== Arabidopsis thaliana INVE, Alkaline/neutral invertase E, chloroplastic [Q9FK88] ==

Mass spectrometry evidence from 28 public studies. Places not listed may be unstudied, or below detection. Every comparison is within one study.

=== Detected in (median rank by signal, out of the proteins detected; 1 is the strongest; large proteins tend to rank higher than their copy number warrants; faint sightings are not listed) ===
• seedling: no. 2000 of 5100 (10 studies, middle half 1700 to 2400)
• cell suspension culture: no. 2100 of 4800 (1 study)
• whole plant: no. 2100 of 4800 (4 studies, 1500 to 2800)
• leaf epidermis (Arabidopsis thaliana with Fusarium graminearum): no. 1800 of 3600 (1 study)
• leaf: no. 1600 of 2700 (4 studies, 1300 to 1800)
• rosette: no. 2200 of 4600 (2 studies, 1900 to 2500)
• shoot: no. 2200 of 4100 (4 studies, 1800 to 2300)
• leaf epidermis: no. 2300 of 3700 (1 study)
• root: no. 4700 of 7800 (2 studies, 4400 to 5000)
• seed: no. 5000 of 7800 (1 study)

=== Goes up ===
• whole seedlings of Arabidopsis thaliana Col-0 grown 3 days in the dark | 24 h white light vs 0 h (etiolated) | 3.5x (n=3)
• whole seedlings of Arabidopsis thaliana Col-0 grown 3 days in the dark | 48 h white light vs 0 h (etiolated) | 6.5x (n=3)
• whole seedlings of Arabidopsis thaliana Col-0 grown 3 days in the dark | 72 h white light vs 0 h (etiolated) | 8.5x (n=3)
• whole seedlings of Arabidopsis thaliana Col-0 grown 3 days in the dark | 96 h white light vs 0 h (etiolated) | 7.9x (n=3)

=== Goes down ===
• Arabidopsis thaliana plants | carbon starvation vs control with carbon, in atg7 knockout | 1.6x (n=4)
• Arabidopsis thaliana plants | nitrogen starvation vs control with nitrogen, in atg7 knockout | 1.8x (n=4)